glxK, Glycerate 3-kinase, Escherichia coli [P77364]

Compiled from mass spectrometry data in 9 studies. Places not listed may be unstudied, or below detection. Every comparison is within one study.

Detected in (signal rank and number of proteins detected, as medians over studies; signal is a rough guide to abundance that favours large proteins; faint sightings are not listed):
* biofilm: #1400 of 2400 (1 study)
* cultured cells: #1400 of 2000 (5 studies, 420 to 1800)

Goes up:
* early stationary phase vs exponential phase — Escherichia coli K-12 DH5α cells grown in M9LB medium — 1.4x (n=3)

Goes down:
* editing-deficient IleRS vs wild-type IleRS, both with clpB deletion and valine added — Escherichia coli K-12 cells — quantified only in wt Val (n=4)
* valine added vs no addition, editing-deficient IleRS with clpB deletion — Escherichia coli K-12 cells — quantified only in ed dclpB blank (n=4)
* valine added vs no addition, editing-deficient IleRS — Escherichia coli K-12 cells — quantified only in ed blank (n=4)
* norvaline added vs no addition, editing-deficient IleRS — Escherichia coli K-12 cells — quantified only in ed blank (n=4)
* human serum vs RPMI medium, 2 h — Escherichia coli clinical strain MS14387 cells — 2.6x (n=6)
* hfq deletion vs wild type — Escherichia coli K-12 MG1655 cells grown in Gutnick minimal medium and nitrogen-starved for 24 h — 1.9x (n=3)